Bos taurus UBE2I SUMO-conjugating enzyme UBC9 [A6H744]

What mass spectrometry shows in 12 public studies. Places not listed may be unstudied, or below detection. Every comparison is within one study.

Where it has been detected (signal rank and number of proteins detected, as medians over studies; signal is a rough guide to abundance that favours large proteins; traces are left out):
  anterior pituitary  #650 of 3800 (1 study)
  vitreous humor  #390 of 1200 (1 study)
  submandibular gland  #860 of 3100 (1 study)
  testis  #1100 of 4400 (1 study)
  granulosa cells  #1100 of 4100 (1 study)
  rumen epithelium  #1500 of 3000 (1 study)
  MDBK cells  #1500 of 3100 (1 study)
  MDBK cells (Bos taurus with Caprine alphaherpesvirus 1)  #1500 of 3100 (1 study)
  blastocyst  #1300 of 2300 (1 study)
  cumulus cells  #1400 of 2100 (1 study)
  kidney  #2400 of 5200 (1 study)
  arcuate nucleus  #2300 of 4300 (1 study)

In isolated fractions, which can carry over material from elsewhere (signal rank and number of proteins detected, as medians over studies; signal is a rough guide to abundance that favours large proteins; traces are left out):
  endometrium, decellularized extracellular matrix  #370 of 1900 (1 study)
  ovarian medulla, decellularized extracellular matrix  #410 of 2200 (1 study)
  ovarian cortex, decellularized extracellular matrix  #450 of 1900 (1 study)
  oviduct, decellularized extracellular matrix  #630 of 2500 (1 study)